== Thimet oligopeptidase (THOP1), Bos taurus ==

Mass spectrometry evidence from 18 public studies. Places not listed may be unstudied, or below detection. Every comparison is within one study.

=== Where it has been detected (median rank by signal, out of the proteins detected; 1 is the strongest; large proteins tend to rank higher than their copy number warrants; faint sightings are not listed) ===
- oocytes	#120 of 700 (2 studies, 40 to 200)
- embryo	#190 of 1700 (1 study)
- MDBK cells (Bos taurus with Caprine alphaherpesvirus 1)	#400 of 3100 (1 study)
- MDBK cells	#410 of 3100 (1 study)
- liver	#200 of 720 (1 study)
- 4-6 cell embryo	#320 of 1600 (1 study)
- 8-12 cell embryo	#350 of 1600 (1 study)
- kidney	#880 of 5200 (1 study)
- arcuate nucleus	#860 of 4300 (1 study)
- submandibular gland	#760 of 3100 (1 study)
- myoblasts	#1000 of 4800 (1 study)
- blastocyst	#700 of 2200 (2 studies, 560 to 850)
- rumen epithelium	#840 of 3000 (1 study)
- rumen wall	#370 of 560 (1 study)
- testis	#1100 of 4400 (1 study)
- anterior pituitary	#1000 of 3800 (1 study)
- peripheral blood lymphocytes	#840 of 1900 (1 study)
- sperm	#1700 of 2500 (1 study)
- granulosa cells	#2500 of 4100 (1 study)

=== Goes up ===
- small extracellular vesicles isolated by ultracentrifugation from foetal bovine serum; heat inactivation after EV depletion vs no heat inactivation: 3.3x (n=3)
- small extracellular vesicles isolated by ultracentrifugation from foetal bovine serum; heat inactivation after EV depletion vs heat inactivation before EV depletion: 2x (n=3)